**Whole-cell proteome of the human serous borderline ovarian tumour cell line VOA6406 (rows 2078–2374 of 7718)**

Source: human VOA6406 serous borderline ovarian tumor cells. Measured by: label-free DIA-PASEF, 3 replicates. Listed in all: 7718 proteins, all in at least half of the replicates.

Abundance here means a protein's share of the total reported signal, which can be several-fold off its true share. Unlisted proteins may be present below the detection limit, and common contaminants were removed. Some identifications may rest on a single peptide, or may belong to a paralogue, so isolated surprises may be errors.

| gene | protein name | amount (ppm) |
| --- | --- | --- |
| EMC4 | ER membrane protein complex subunit 4 | 86 |
| TRIO | Triple functional domain protein | 86 |
| ATP13A1 | Endoplasmic reticulum transmembrane helix translocase | 86 |
| CDK6 | Cyclin-dependent kinase 6 | 86 |
| PGR | Progesterone receptor | 86 |
| PCCB | Propionyl-CoA carboxylase beta chain, mitochondrial | 86 |
| SLC25A11 | Mitochondrial 2-oxoglutarate/malate carrier protein | 86 |
| NFYB | Nuclear transcription factor Y subunit beta | 86 |
| MIPEP | Mitochondrial intermediate peptidase | 86 |
| MRPS17 | Small ribosomal subunit protein uS17m | 86 |
| CEBPZ | CCAAT/enhancer-binding protein zeta | 85 |
| PRKACA | cAMP-dependent protein kinase catalytic subunit alpha | 85 |
| MRPL24 | Large ribosomal subunit protein uL24m | 85 |
| FAHD1 | Oxaloacetate tautomerase FAHD1, mitochondrial | 85 |
| SULT1A1 | Sulfotransferase 1A1 | 85 |
| DNM3 | Dynamin-3 | 85 |
| ECPAS | Proteasome adapter and scaffold protein ECM29 | 85 |
| NCSTN | Nicastrin | 85 |
| SGPL1 | Sphingosine-1-phosphate lyase 1 | 85 |
| IMPDH1 | Inosine-5'-monophosphate dehydrogenase 1 | 85 |
| NRAS | GTPase NRas | 85 |
| WDR26 | WD repeat-containing protein 26 | 85 |
| PPM1A | Protein phosphatase 1A | 85 |
| CSTF2 | Cleavage stimulation factor subunit 2 | 85 |
| AFDN | Afadin | 85 |
| MCU | Calcium uniporter protein, mitochondrial | 85 |
| PEF1 | Peflin | 85 |
| NHLRC2 | NHL repeat-containing protein 2 | 84 |
| GSDMD | Gasdermin-D | 84 |
| TAP2 | Antigen peptide transporter 2 | 84 |
| SMARCD2 | SWI/SNF-related matrix-associated actin-dependent regulator of chromatin subfamily D member 2 | 84 |
| PARN | Poly(A)-specific ribonuclease PARN | 84 |
| ATP6V1D | V-type proton ATPase subunit D | 84 |
| RPS19BP1 | Active regulator of SIRT1 | 84 |
| MYLK3 | Myosin light chain kinase 3 | 84 |
| PGM5 | Phosphoglucomutase-like protein 5 | 84 |
| CDC23 | Cell division cycle protein 23 homolog | 84 |
| EIPR1 | EARP and GARP complex-interacting protein 1 | 84 |
| GYG1 | Glycogenin-1 | 84 |
| YTHDF3 | YTH domain-containing family protein 3 | 84 |
| DNMT1 | DNA (cytosine-5)-methyltransferase 1 | 84 |
| PALLD | Palladin | 84 |
| SSH3 | Protein phosphatase Slingshot homolog 3 | 84 |
| RAB18 | Ras-related protein Rab-18 | 84 |
| TIMM22 | Mitochondrial import inner membrane translocase subunit Tim22 | 84 |
| SAMHD1 | Deoxynucleoside triphosphate triphosphohydrolase SAMHD1 | 84 |
| PAK1 | Serine/threonine-protein kinase PAK 1 | 84 |
| TMEM59L | Isoform of Q9UK28, Transmembrane protein 59-like | 83 |
| YKT6 | Synaptobrevin homolog YKT6 | 83 |
| P4HA2 | Prolyl 4-hydroxylase subunit alpha-2 | 83 |
| C8orf33 | UPF0488 protein C8orf33 | 83 |
| MAGT1 | Dolichyl-diphosphooligosaccharide--protein glycosyltransferase subunit MAGT1 | 83 |
| EML2 | Echinoderm microtubule-associated protein-like 2 | 83 |
| HDGFL2 | Hepatoma-derived growth factor-related protein 2 | 83 |
| CFDP1 | Craniofacial development protein 1 | 83 |
| DIMT1 | Dimethyladenosine transferase | 83 |
| POLR2C | DNA-directed RNA polymerase II subunit RPB3 | 83 |
| AKR1E2 | 1,5-anhydro-D-fructose reductase | 83 |
| CDK11B | Cyclin-dependent kinase 11B | 83 |
| AGPS | Alkyldihydroxyacetonephosphate synthase, peroxisomal | 83 |
| TM9SF4 | Transmembrane 9 superfamily member 4 | 83 |
| PTPN23 | Tyrosine-protein phosphatase non-receptor type 23 | 83 |
| RBM42 | RNA-binding protein 42 | 83 |
| RRP7A | Ribosomal RNA-processing protein 7 homolog A | 83 |
| SF3B5 | Splicing factor 3B subunit 5 | 83 |
| LMO7 | LIM domain only protein 7 | 83 |
| JUND | Transcription factor JunD | 83 |
| SNX27 | Sorting nexin-27 | 83 |
| DCTN1 | Dynactin subunit 1 | 83 |
| MRPL45 | Large ribosomal subunit protein mL45 | 83 |
| CTPS1 | CTP synthase 1 | 82 |
| RHOT2 | Mitochondrial Rho GTPase 2 | 82 |
| NAPG | Gamma-soluble NSF attachment protein | 82 |
| LNPEP | Leucyl-cystinyl aminopeptidase | 82 |
| LRBA | Lipopolysaccharide-responsive and beige-like anchor protein | 82 |
| E2F3 | Transcription factor E2F3 | 82 |
| ITPRID2 | Protein ITPRID2 | 82 |
| PIK3C3 | Phosphatidylinositol 3-kinase catalytic subunit type 3 | 82 |
| UTRN | Utrophin | 82 |
| NECAP1 | Adaptin ear-binding coat-associated protein 1 | 82 |
| VPS25 | Vacuolar protein-sorting-associated protein 25 | 82 |
| HMGN1 | Non-histone chromosomal protein HMG-14 | 82 |
| STX16 | Syntaxin-16 | 82 |
| HSPA12A | Heat shock 70 kDa protein 12A | 82 |
| AP2A2 | AP-2 complex subunit alpha-2 | 82 |
| ACACA | Acetyl-CoA carboxylase 1 | 82 |
| PARD6B | Partitioning defective 6 homolog beta | 82 |
| ZNRD2 | Protein ZNRD2 | 82 |
| CIAO2A | Cytosolic iron-sulfur assembly component 2A | 82 |
| UBE2A | Ubiquitin-conjugating enzyme E2 A | 82 |
| USP9X | Ubiquitin carboxyl-terminal hydrolase 9X | 81 |
| DCAF13 | DDB1- and CUL4-associated factor 13 | 81 |
| PPL | Periplakin | 81 |
| ARHGEF1 | Rho guanine nucleotide exchange factor 1 | 81 |
| OTULIN | Ubiquitin thioesterase otulin | 81 |
| CMSS1 | Protein CMSS1 | 81 |
| ELMO3 | Engulfment and cell motility protein 3 | 81 |
| COG7 | Conserved oligomeric Golgi complex subunit 7 | 81 |
| YME1L1 | ATP-dependent zinc metalloprotease YME1L1 | 81 |
| LARP4B | La-related protein 4B | 81 |
| NUMB | Protein numb homolog | 81 |
| HMOX2 | Heme oxygenase 2 | 81 |
| ILK | Scaffold protein ILK | 81 |
| WRAP53 | Telomerase Cajal body protein 1 | 81 |
| CSK | Tyrosine-protein kinase CSK | 81 |
| MCAT | Malonyl-CoA-acyl carrier protein transacylase, mitochondrial | 81 |
| SNAP23 | Synaptosomal-associated protein 23 | 81 |
| KIAA1217 | Sickle tail protein homolog | 81 |
| PPFIBP1 | Liprin-beta-1 | 81 |
| SLFN5 | Schlafen family member 5 | 81 |
| ERAP1 | Endoplasmic reticulum aminopeptidase 1 | 81 |
| CCDC12 | Coiled-coil domain-containing protein 12 | 81 |
| TRIM47 | E3 ubiquitin-protein ligase TRIM47 | 81 |
| MCCC1 | Methylcrotonoyl-CoA carboxylase subunit alpha, mitochondrial | 80 |
| AGRN | Agrin | 80 |
| CMC2 | COX assembly mitochondrial protein 2 homolog | 80 |
| COG4 | Conserved oligomeric Golgi complex subunit 4 | 80 |
| NUCB2 | Nucleobindin-2 | 80 |
| SARS2 | Serine--tRNA ligase, mitochondrial | 80 |
| RIOX1 | Ribosomal oxygenase 1 | 80 |
| MET | Hepatocyte growth factor receptor | 80 |
| TBL2 | Transducin beta-like protein 2 | 80 |
| KIAA1143 | Uncharacterized protein KIAA1143 | 80 |
| EXOC3 | Exocyst complex component 3 | 80 |
| NEDD4 | E3 ubiquitin-protein ligase NEDD4 | 80 |
| MRPL49 | Large ribosomal subunit protein mL49 | 80 |
| APP | Amyloid-beta precursor protein | 80 |
| RFC2 | Replication factor C subunit 2 | 80 |
| ADPRS | ADP-ribosylhydrolase ARH3 | 80 |
| ENSA | Alpha-endosulfine | 80 |
| PLAU | Urokinase-type plasminogen activator | 80 |
| TIMM8A | Mitochondrial import inner membrane translocase subunit Tim8 A | 80 |
| RBM28 | RNA-binding protein 28 | 80 |
| DNAJA3 | DnaJ homolog subfamily A member 3, mitochondrial | 80 |
| DCTN4 | Dynactin subunit 4 | 80 |
| SPTBN2 | Spectrin beta chain, non-erythrocytic 2 | 80 |
| ABHD11 | sn-1-specific diacylglycerol lipase ABHD11 | 80 |
| SRP54 | Signal recognition particle subunit SRP54 | 80 |
| ATXN10 | Ataxin-10 | 80 |
| BCAM | Basal cell adhesion molecule | 79 |
| DNAJC8 | DnaJ homolog subfamily C member 8 | 79 |
| GIT1 | ARF GTPase-activating protein GIT1 | 79 |
| COL6A2 | Collagen alpha-2(VI) chain | 79 |
| AASDHPPT | L-aminoadipate-semialdehyde dehydrogenase-phosphopantetheinyl transferase | 79 |
| ITPR3 | Inositol 1,4,5-trisphosphate-gated calcium channel ITPR3 | 79 |
| OXCT1 | Succinyl-CoA:3-ketoacid coenzyme A transferase 1, mitochondrial | 79 |
| GMFB | Glia maturation factor beta | 79 |
| HNRNPLL | Heterogeneous nuclear ribonucleoprotein L-like | 79 |
| ARSB | Arylsulfatase B | 79 |
| AFAP1 | Actin filament-associated protein 1 | 79 |
| AUP1 | Lipid droplet-regulating VLDL assembly factor AUP1 | 79 |
| ING5 | Inhibitor of growth protein 5 | 79 |
| SLC16A1 | Monocarboxylate transporter 1 | 79 |
| GPKOW | G-patch domain and KOW motifs-containing protein | 79 |
| COPS2 | COP9 signalosome complex subunit 2 | 79 |
| STK39 | STE20/SPS1-related proline-alanine-rich protein kinase | 79 |
| ATG3 | Ubiquitin-like-conjugating enzyme ATG3 | 79 |
| UBE2D3 | Ubiquitin-conjugating enzyme E2 D3 | 78 |
| GBA1 | Lysosomal acid glucosylceramidase | 78 |
| XAB2 | Pre-mRNA-splicing factor SYF1 | 78 |
| VAV2 | Guanine nucleotide exchange factor VAV2 | 78 |
| MVB12A | Multivesicular body subunit 12A | 78 |
| TBCB | Tubulin-folding cofactor B | 78 |
| NME2P1 | Putative nucleoside diphosphate kinase | 78 |
| DCTN3 | Dynactin subunit 3 | 78 |
| CCNB1 | G2/mitotic-specific cyclin-B1 | 78 |
| COL5A2 | Collagen alpha-2(V) chain | 78 |
| TOMM40 | Mitochondrial import receptor subunit TOM40 homolog | 78 |
| INPPL1 | Phosphatidylinositol 3,4,5-trisphosphate 5-phosphatase 2 | 78 |
| TRAPPC3 | Trafficking protein particle complex subunit 3 | 78 |
| FTSJ3 | pre-rRNA 2'-O-ribose RNA methyltransferase FTSJ3 | 78 |
| LAMA5 | Laminin subunit alpha-5 | 78 |
| TMEM33 | Transmembrane protein 33 | 78 |
| TMEM160 | Transmembrane protein 160 | 78 |
| NLRP2 | NACHT, LRR and PYD domains-containing protein 2 | 78 |
| AGTRAP | Type-1 angiotensin II receptor-associated protein | 78 |
| ARMC10 | Armadillo repeat-containing protein 10 | 78 |
| CIT | Citron Rho-interacting kinase | 78 |
| EMC2 | ER membrane protein complex subunit 2 | 78 |
| PRNP | Major prion protein | 78 |
| TOMM20 | Mitochondrial import receptor subunit TOM20 homolog | 78 |
| FOXK1 | Forkhead box protein K1 | 78 |
| AHCYL1 | S-adenosylhomocysteine hydrolase-like protein 1 | 78 |
| USP36 | Ubiquitin carboxyl-terminal hydrolase 36 | 78 |
| COPG2 | Coatomer subunit gamma-2 | 77 |
| UBAP1 | Ubiquitin-associated protein 1 | 77 |
| NIT1 | Deaminated glutathione amidase | 77 |
| TANC1 | Protein TANC1 | 77 |
| DYSF | Dysferlin | 77 |
| DDX24 | ATP-dependent RNA helicase DDX24 | 77 |
| THOC2 | THO complex subunit 2 | 77 |
| BRD4 | Bromodomain-containing protein 4 | 77 |
| LIMS1 | LIM and senescent cell antigen-like-containing domain protein 1 | 77 |
| AGO2 | Protein argonaute-2 | 77 |
| WDR46 | WD repeat-containing protein 46 | 77 |
| NEK9 | Serine/threonine-protein kinase Nek9 | 77 |
| SH3GLB2 | Endophilin-B2 | 77 |
| CDC40 | Pre-mRNA-processing factor 17 | 77 |
| BTF3L4 | Transcription factor BTF3 homolog 4 | 77 |
| GPHN | Gephyrin | 77 |
| MRPL3 | Large ribosomal subunit protein uL3m | 77 |
| TST | Thiosulfate sulfurtransferase | 77 |
| RPA3 | Replication protein A 14 kDa subunit | 77 |
| RWDD1 | RWD domain-containing protein 1 | 77 |
| PFDN5 | Prefoldin subunit 5 | 77 |
| BORCS5 | BLOC-1-related complex subunit 5 | 77 |
| USP4 | Ubiquitin carboxyl-terminal hydrolase 4 | 77 |
| NBN | Nibrin | 77 |
| SNX9 | Sorting nexin-9 | 76 |
| CTSA | Lysosomal protective protein | 76 |
| ZRANB2 | Zinc finger Ran-binding domain-containing protein 2 | 76 |
| RFT1 | Man(5)GlcNAc(2)-PP-dolichol translocation protein RFT1 | 76 |
| DBI | Acyl-CoA-binding protein | 76 |
| PWP2 | Periodic tryptophan protein 2 homolog | 76 |
| MAN2B1 | Lysosomal alpha-mannosidase | 76 |
| ANPEP | Aminopeptidase N | 76 |
| STXBP1 | Syntaxin-binding protein 1 | 76 |
| SEC11A | Signal peptidase complex catalytic subunit SEC11A | 76 |
| YIPF5 | Protein YIPF5 | 76 |
| TPX2 | Targeting protein for Xklp2 | 76 |
| MAN2A1 | Alpha-mannosidase 2 | 76 |
| SLK | STE20-like serine/threonine-protein kinase | 76 |
| EIF2B3 | Translation initiation factor eIF2B subunit gamma | 76 |
| PLD3 | 5'-3' exonuclease PLD3 | 76 |
| URB1 | Nucleolar pre-ribosomal-associated protein 1 | 76 |
| ABRAXAS2 | BRISC complex subunit Abraxas 2 | 76 |
| SIN3A | Paired amphipathic helix protein Sin3a | 76 |
| OSBPL3 | Oxysterol-binding protein-related protein 3 | 76 |
| BRK1 | Protein BRICK1 | 76 |
| RANBP3 | Ran-binding protein 3 | 76 |
| NDUFB1 | NADH dehydrogenase [ubiquinone] 1 beta subcomplex subunit 1 | 76 |
| SLC30A1 | Proton-coupled zinc antiporter SLC30A1 | 76 |
| ARHGAP17 | Rho GTPase-activating protein 17 | 76 |
| ACBD3 | Golgi resident protein GCP60 | 75 |
| MTX2 | Metaxin-2 | 75 |
| WDR5 | WD repeat-containing protein 5 | 75 |
| SCAF8 | SR-related and CTD-associated factor 8 | 75 |
| CUL4A | Cullin-4A | 75 |
| WASHC2A | WASH complex subunit 2A | 75 |
| LEO1 | RNA polymerase-associated protein LEO1 | 75 |
| PCYT2 | Ethanolamine-phosphate cytidylyltransferase | 75 |
| ENDOD1 | Endonuclease domain-containing 1 protein | 75 |
| NAT14 | Probable N-acetyltransferase 14 | 75 |
| NUP35 | Nucleoporin NUP35 | 75 |
| MTA1 | Metastasis-associated protein MTA1 | 75 |
| DENND4A | C-myc promoter-binding protein | 75 |
| CPSF1 | Cleavage and polyadenylation specificity factor subunit 1 | 75 |
| PI4KA | Phosphatidylinositol 4-kinase alpha | 75 |
| MUC16 | Mucin-16 | 75 |
| NEDD4L | E3 ubiquitin-protein ligase NEDD4-like | 75 |
| CLTB | Clathrin light chain B | 75 |
| COX6B1 | Cytochrome c oxidase subunit 6B1 | 75 |
| ACOT9 | Acyl-coenzyme A thioesterase 9, mitochondrial | 75 |
| PAF1 | RNA polymerase II-associated factor 1 homolog | 75 |
| DHODH | Dihydroorotate dehydrogenase (quinone), mitochondrial | 75 |
| UTP25 | U3 small nucleolar RNA-associated protein 25 homolog | 75 |
| LAMB1 | Laminin subunit beta-1 | 75 |
| MRM1 | rRNA methyltransferase 1, mitochondrial | 75 |
| KIF11 | Kinesin-like protein KIF11 | 75 |
| EXOSC2 | Exosome complex component RRP4 | 75 |
| CIAO2B | Cytosolic iron-sulfur assembly component 2B | 75 |
| UBASH3B | Ubiquitin-associated and SH3 domain-containing protein B | 75 |
| CCDC22 | Coiled-coil domain-containing protein 22 | 75 |
| SDF2 | Stromal cell-derived factor 2 | 75 |
| GTF3C4 | General transcription factor 3C polypeptide 4 | 75 |
| MRM3 | rRNA methyltransferase 3, mitochondrial | 75 |
| GALE | UDP-glucose 4-epimerase | 75 |
| GNL2 | Nucleolar GTP-binding protein 2 | 74 |
| FASTKD2 | FAST kinase domain-containing protein 2, mitochondrial | 74 |
| DDX52 | Probable ATP-dependent RNA helicase DDX52 | 74 |
| MIEN1 | Migration and invasion enhancer 1 | 74 |
| PEPD | Xaa-Pro dipeptidase | 74 |
| EEF1E1 | Eukaryotic translation elongation factor 1 epsilon-1 | 74 |
| PAIP2 | Polyadenylate-binding protein-interacting protein 2 | 74 |
| SLC25A4 | ADP/ATP translocase 1 | 74 |
| MFGE8 | Lactadherin | 74 |
| POLR1C | DNA-directed RNA polymerases I and III subunit RPAC1 | 74 |
| XPOT | Exportin-T | 74 |
| MAD1L1 | Mitotic spindle assembly checkpoint protein MAD1 | 74 |
| DYNC1I2 | Cytoplasmic dynein 1 intermediate chain 2 | 74 |
| STX6 | Syntaxin-6 | 74 |
| KNOP1 | Lysine-rich nucleolar protein 1 | 74 |
| STX12 | Syntaxin-12 | 74 |
| SGTA | Small glutamine-rich tetratricopeptide repeat-containing protein alpha | 74 |
| RRM2B | Ribonucleoside-diphosphate reductase subunit M2 B | 74 |
| EDN3 | Endothelin-3 | 74 |
| GTF3C1 | General transcription factor 3C polypeptide 1 | 74 |
| ZNF512 | Zinc finger protein 512 | 74 |
| DAD1 | Dolichyl-diphosphooligosaccharide--protein glycosyltransferase subunit DAD1 | 74 |
| COL6A1 | Collagen alpha-1(VI) chain | 73 |
| CSNK1E | Casein kinase I isoform epsilon | 73 |
| ECI1 | Enoyl-CoA delta isomerase 1, mitochondrial | 73 |
| RNF113A | E3 ubiquitin-protein ligase RNF113A | 73 |
| PRAF2 | PRA1 family protein 2 | 73 |
| LSM14A | Protein LSM14 homolog A | 73 |
| SHTN1 | Shootin-1 | 73 |
| ZNF326 | DBIRD complex subunit ZNF326 | 73 |